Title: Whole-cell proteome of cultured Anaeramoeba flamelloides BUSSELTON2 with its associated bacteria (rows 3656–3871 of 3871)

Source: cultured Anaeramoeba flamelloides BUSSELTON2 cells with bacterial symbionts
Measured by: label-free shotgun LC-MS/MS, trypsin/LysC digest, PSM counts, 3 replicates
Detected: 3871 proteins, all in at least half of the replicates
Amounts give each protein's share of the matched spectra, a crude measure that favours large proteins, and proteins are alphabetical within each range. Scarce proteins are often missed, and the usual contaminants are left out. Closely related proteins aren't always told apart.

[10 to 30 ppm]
M0812_00274 riboflavin kinase
M0812_00476 Mob kinase activator-like
M0812_00672 Paraplegin
M0812_00836 Regulator of chromosome condensation
M0812_01349 Structural maintenance of chromosomes protein
M0812_01628 2-hydroxyacid dehydrogenase-related
M0812_01723 Camp-binding protein 1-related
M0812_02209 Ras-related protein rab-21
M0812_02560 Calcineurin-like phosphoesterase domain-containing protein
M0812_02687 5'-nucleotidase domain-containing protein
M0812_03090 Phosphatidic acid phosphatase type 2/haloperoxidase domain-containing protein
M0812_03314 BTB domain-containing protein
M0812_04504 Maltase
M0812_04649 Peptidyl-prolyl cis-trans isomerase
M0812_05299 Ankyrin repeat ph and sec7 domain containing protein secg-related
M0812_05539 Protein -related
M0812_06273 Choline transporter-like protein
M0812_06414 Ricin B lectin domain-containing protein
M0812_06595 Hsp70 family protein
M0812_06653 Tetratricopeptide repeat protein
M0812_07022 UV excision repair protein RAD23
M0812_07650 Thump domain-containing protein
M0812_07783 Neurobeachin
M0812_08116 Pcd6 interacting protein-related
M0812_08172 Wd repeat-containing protein
M0812_08194 C2h2-like zinc finger protein
M0812_08453 Ras-related protein Rab
M0812_09114 E3 ubiquitin-protein ligase trim
M0812_09642 Polyubiquitin
M0812_10430 Ultraviolet-b receptor uvr8
M0812_10820 Endoglycoceramidase
M0812_11201 Mammalian ependymin-related protein
M0812_11219 High mobility group protein
M0812_11670 Hydroxymethylglutaryl-CoA synthase
M0812_11772 Uncharacterized protein
M0812_11800 Malate dehydrogenase
M0812_12005 Uncharacterized protein
M0812_12070 Adenosine kinase
M0812_12684 UBA domain-containing protein
M0812_13189 Guanine nucleotide-binding protein g(O) subunit alpha
M0812_13265 DNA primase large subunit
M0812_13373 Bro1 domain-containing protein brox
M0812_13403 DUF4419 domain-containing protein
M0812_13694 Hsp70 family protein
M0812_14757 Transmembrane emp24 domain-containing protein
M0812_14920 Adp-ribose glycohydrolase macrod2
M0812_15058 Hypoxia up-regulated protein
M0812_15425 N-alpha-acetyltransferase
M0812_15492 Nucleoside diphosphate-linked moiety x motif
M0812_15590 C2 domain-containing protein
M0812_15935 Serine/threonine-protein kinase fhke-related
M0812_16192 Saccharopine dehydrogenase-like oxidoreductase
M0812_16290 RNA helicase
M0812_16441 Uncharacterized protein
M0812_16538 Kelch repeat protein
M0812_16756 Ras guanine nucleotide exchange factor i-related
M0812_16785 Vesicular mannose-binding lectin
M0812_17547 Tubulin/FtsZ GTPase domain-containing protein
M0812_17679 Hemopexin domain-containing protein
M0812_17726 Translation initiation factor eIF2B subunit epsilon
M0812_17728 Twinfilin
M0812_17763 Uncharacterized protein
M0812_18404 Wnt inhibitory factor
M0812_18576 Uncharacterized protein
M0812_18620 nicotinamidase
M0812_18830 Minor histocompatibility antigen h13
M0812_18856 Replication factor c small subunit
M0812_18938 Manganese-transporting atpase 13a1
M0812_19187 Pak1 interacting protein
M0812_19432 Erad-associated e3 ubiquitin-protein ligase component-related
M0812_19438 Glycerate 2-kinase
M0812_19443 ER membrane protein complex subunit 2
M0812_19600 Btk-binding protein-related
M0812_19797 Replication factor c subunit
M0812_20169 Faciogenital dysplasia protein
M0812_20841 Uncharacterized protein
M0812_20884 Heat shock protein
M0812_21010 Zinc finger ccch domain-containing protein
M0812_21161 Adp-dependent glucokinase
M0812_22090 CDP-diacylglycerol--inositol 3-phosphatidyltransferase
M0812_22096 Armadillo repeat-containing protein
M0812_22217 Ubiquitin thioesterase OTU
M0812_22710 tRNA (Uracil-5-)-methyltransferase
M0812_22915 Adp-ribose pyrophosphatase
M0812_23496 Mob kinase activator-like
M0812_23826 Phosphatidylglycerol/phosphatidylinositol transfer protein
M0812_23904 Phd zinc finger-containing protein-related
M0812_24402 Uncharacterized protein
M0812_24915 Transcription elongation factor a
M0812_25243 Wd-40 repeat protein
M0812_25292 BTB domain-containing protein
M0812_25985 Uncharacterized protein
M0812_26190 DDB1- and CUL4-associated factor 13
M0812_26406 Calcyclin-binding protein
M0812_26679 Methionine aminopeptidase 2
M0812_27173 Structural maintenance of chromosomes protein
M0812_27542 ER membrane protein complex subunit 2
M0812_27801 Adp-ribose pyrophosphatase
M0812_28138 Nucleic acid binding protein
M0812_28724 Snare-associated protein snapin
M0812_29032 U5 small nuclear ribonucleoprotein 200 kDa helicase
M0812_29231 Klaroid isoform a-related
M0812_29274 Mitochondrial carrier protein
M0812_29884 Cystatin
M0812_30138 Biogenesis of lysosome-related organelles complex 1 subunit 5
M0812_30351 Karyopherin (Importin) beta
WDP83938.1 MAG: type III pantothenate kinase from Desulfobacter sp.
WDP84273.1 MAG: pyridoxamine 5'-phosphate oxidase family protein from Desulfobacter sp.
WDP84310.1 MAG: amidophosphoribosyltransferase from Desulfobacter sp.
WDP84570.1 MAG: STAS domain-containing protein from Desulfobacter sp.
WDP85700.1 MAG: hypothetical protein HUN05_11640 from Desulfobacter sp.
WDP85969.1 MAG: DNA topoisomerase I from Desulfobacter sp.
WDP86200.1 MAG: co-chaperone DjlA from Desulfobacter sp.
WDP86406.1 MAG: alanine dehydrogenase from Desulfobacter sp.
WDP86445.1 MAG: ribulose-phosphate 3-epimerase from Desulfobacter sp.
WDP86529.1 MAG: methionine--tRNA ligase from Desulfobacter sp.
WDP86609.1 MAG: dihydroorotase from Desulfobacter sp.
WDP86705.1 MAG: 30S ribosomal protein S18 from Desulfobacter sp.
WDP86743.1 MAG: hypothetical protein HUN05_17795 from Desulfobacter sp.
WDP86774.1 MAG: cation:proton antiporter subunit C from Desulfobacter sp.
WDP87301.1 MAG: AMP-binding protein from Desulfobacter sp.
WDP87382.1 MAG: NifB/NifX family molybdenum-iron cluster-binding protein from Desulfobacter sp.
WDP87501.1 MAG: uridine kinase from Desulfobacter sp.
WDP88046.1 MAG: thioredoxin from Desulfobacter sp.

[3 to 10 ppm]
M0812_00113 Dynein light intermediate chain from Anaeramoeba flamelloides
M0812_00912 Alpha-galactosidase from Anaeramoeba flamelloides
M0812_00981 Fimbrin-4 from Anaeramoeba flamelloides
M0812_01053 Dystroglycan-related from Anaeramoeba flamelloides
M0812_02854 Translation initiation factor eIF2B subunit alpha from Anaeramoeba flamelloides
M0812_04266 Extensin-related from Anaeramoeba flamelloides
M0812_05130 Sterol esterase tgl1 from Anaeramoeba flamelloides
M0812_05519 DNA topoisomerase 1 from Anaeramoeba flamelloides
M0812_06146 Glucosamine 6-phosphate n-acetyltransferase from Anaeramoeba flamelloides
M0812_06635 non-specific serine/threonine protein kinase from Anaeramoeba flamelloides
M0812_06644 G/t mismatch-specific thymine DNA glycosylase from Anaeramoeba flamelloides
M0812_07010 Dynactin subunit 5 from Anaeramoeba flamelloides
M0812_07341 Comm domain containing protein from Anaeramoeba flamelloides
M0812_07698 Vacuolar protein sorting vps16 from Anaeramoeba flamelloides
M0812_08707 Protein sgt1 from Anaeramoeba flamelloides
M0812_08843 Uncharacterized protein from Anaeramoeba flamelloides
M0812_09127 Uncharacterized protein from Anaeramoeba flamelloides
M0812_09142 ribose-phosphate diphosphokinase from Anaeramoeba flamelloides
M0812_09773 Nucleolin from Anaeramoeba flamelloides
M0812_09849 Vesicular mannose-binding lectin from Anaeramoeba flamelloides
M0812_09935 Serine/threonine-protein phosphatase 6 regulatory subunit from Anaeramoeba flamelloides
M0812_10243 Phosphatidylserine synthase from Anaeramoeba flamelloides
M0812_10474 RNA polymerase iii transcription initiation factor b from Anaeramoeba flamelloides
M0812_11251 Biogenesis of lysosome-related organelles complex 1 subunit 1 from Anaeramoeba flamelloides
M0812_13490 Hydroperoxide reductase from Anaeramoeba flamelloides
M0812_13623 Btk-binding protein-related from Anaeramoeba flamelloides
M0812_13900 Import receptor subunit tom40 from Anaeramoeba flamelloides
M0812_13956 Nad(P)h nitroreductase ydgi-related from Anaeramoeba flamelloides
M0812_14555 SEC7 domain-containing protein from Anaeramoeba flamelloides
M0812_14995 Endoplasmic reticulum metallopeptidase from Anaeramoeba flamelloides
M0812_15134 Serine/threonine-protein kinase fhke-related from Anaeramoeba flamelloides
M0812_15136 BTB domain-containing protein from Anaeramoeba flamelloides
M0812_15636 Biogenesis of lysosome-related organelles complex 1 subunit 5 from Anaeramoeba flamelloides
M0812_15687 Ankyrin repeat ph and sec7 domain containing protein secg-related from Anaeramoeba flamelloides
M0812_16032 Oleoyl-coa acyltransferase from Anaeramoeba flamelloides
M0812_16065 Structural maintenance of chromosomes protein from Anaeramoeba flamelloides
M0812_16747 Wash complex subunit from Anaeramoeba flamelloides
M0812_17484 Proline-serine-threonine phosphatase interacting protein from Anaeramoeba flamelloides
M0812_17924 Alpha kinase/elongation factor 2 kinase from Anaeramoeba flamelloides
M0812_18234 Cysteine-rich protein 1 from Anaeramoeba flamelloides
M0812_18510 PAS domain-containing protein from Anaeramoeba flamelloides
M0812_19076 RNA methyltransferase from Anaeramoeba flamelloides
M0812_19144 Corrinoid adenosyltransferase MMAB from Anaeramoeba flamelloides
M0812_19345 Coiled-coil and c2 domain-containing protein 1-like from Anaeramoeba flamelloides
M0812_19383 Proteasome assembly chaperone from Anaeramoeba flamelloides
M0812_19689 Vesicular mannose-binding lectin from Anaeramoeba flamelloides
M0812_21605 Dedicator of cytokinesis from Anaeramoeba flamelloides
M0812_21672 Nad(P)h-dependent fmn-containing oxidoreductase ywqn-related from Anaeramoeba flamelloides
M0812_22002 Btk-binding protein-related from Anaeramoeba flamelloides
M0812_22190 Signal peptidase complex subunit 3 from Anaeramoeba flamelloides
M0812_22777 Glucosylceramidase from Anaeramoeba flamelloides
M0812_23114 Chitinase domain-containing protein 1 from Anaeramoeba flamelloides
M0812_23397 Hydantoinase from Anaeramoeba flamelloides
M0812_23432 Phosphatidylcholine-sterol acyltransferase from Anaeramoeba flamelloides
M0812_23602 BTB domain-containing protein from Anaeramoeba flamelloides
M0812_24055 Sh3 domain-containing protein c23a1.17 from Anaeramoeba flamelloides
M0812_24101 Niemann pick type c2 protein npc2-related from Anaeramoeba flamelloides
M0812_24374 Flap endonuclease 1 from Anaeramoeba flamelloides
M0812_24598 Brca2 and cdkn1a-interacting protein from Anaeramoeba flamelloides
M0812_24614 Nuclear pore complex protein nup155 from Anaeramoeba flamelloides
M0812_25256 Beta-mannosidase B from Anaeramoeba flamelloides
M0812_26102 Protein kti12 from Anaeramoeba flamelloides
M0812_27403 Claret isoform a from Anaeramoeba flamelloides
M0812_27457 Lysosomal cobalamin transporter-related from Anaeramoeba flamelloides
M0812_27704 Ras guanine nucleotide exchange factor i-related from Anaeramoeba flamelloides
M0812_27855 Serine/threonine-protein kinase tnni3k-related from Anaeramoeba flamelloides
M0812_28302 Ribosome quality control complex subunit 2 from Anaeramoeba flamelloides
M0812_28372 Uncharacterized protein from Anaeramoeba flamelloides
M0812_28575 Transcription elongation factor spt6 from Anaeramoeba flamelloides
M0812_28981 Peptide-n(4)-(N-acetyl-beta-glucosaminyl)asparagine amidase from Anaeramoeba flamelloides
M0812_29207 Serine/threonine-protein phosphatase 1 regulatory subunit from Anaeramoeba flamelloides
M0812_30172 Translation factor from Anaeramoeba flamelloides
WDP84287.1 MAG: histidine--tRNA ligase from Desulfobacter sp.
WDP84735.1 MAG: ribonucleoside triphosphate reductase from Desulfobacter sp.
WDP85073.1 MAG: type 4a pilus biogenesis protein PilO from Desulfobacter sp.
WDP85091.1 MAG: selenide, water dikinase SelD from Desulfobacter sp.
WDP85119.1 MAG: Hsp33 family molecular chaperone HslO from Desulfobacter sp.
WDP85724.1 MAG: HAD family hydrolase from Desulfobacter sp.
WDP85958.1 MAG: hsp70 family protein from Desulfobacter sp.
WDP86124.1 MAG: hydrolase from Desulfobacter sp.
WDP86126.1 MAG: imidazoleglycerol-phosphate dehydratase HisB from Desulfobacter sp.
WDP86268.1 MAG: type I DNA topoisomerase from Desulfobacter sp.
WDP86350.1 MAG: 3-phosphoshikimate 1-carboxyvinyltransferase from Desulfobacter sp.
WDP86404.1 MAG: sulfoacetaldehyde acetyltransferase from Desulfobacter sp.
WDP86446.1 MAG: ACT domain-containing protein from Desulfobacter sp.
WDP86484.1 MAG: TIGR04211 family SH3 domain-containing protein from Desulfobacter sp.
WDP86612.1 MAG: homocysteine biosynthesis protein from Desulfobacter sp.
WDP86761.1 MAG: SLC13/DASS family transporter from Desulfobacter sp.
WDP86983.1 MAG: ribosome silencing factor from Desulfobacter sp.
WDP87351.1 MAG: bifunctional pyr operon transcriptional regulator/uracil phosphoribosyltransferase PyrR from Desulfobacter sp.
WDP87644.1 MAG: FAD-dependent oxidoreductase from Desulfobacter sp.
WDP88125.1 MAG: Na+/H+ antiporter subunit E from Desulfobacter sp.